Title: BICD2 (BICD cargo adaptor 2) in Sus scrofa [A0A287AJT8]

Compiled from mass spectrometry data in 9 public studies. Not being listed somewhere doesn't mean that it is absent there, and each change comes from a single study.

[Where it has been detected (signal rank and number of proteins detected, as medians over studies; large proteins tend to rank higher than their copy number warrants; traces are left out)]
anterior pituitary cells — rank 1400 of 6400 (1 study)
peripheral blood mononuclear cells — rank 1200 of 2800 (1 study)
endometrium — rank 1800 of 5100 (1 study)
pancreatic ductal organoids — rank 2400 of 8300 (1 study)
pancreas — rank 2300 of 6900 (1 study)
left ventricle — rank 2300 of 5000 (1 study)
right atrium — rank 2300 of 5200 (1 study)
right ventricle — rank 2300 of 5000 (1 study)
left atrium — rank 2400 of 5200 (1 study)
cerebral cortex — rank 2700 of 4600 (1 study)
lung — rank 2900 of 4600 (1 study)
lung — rank 3500 of 6100 (1 study)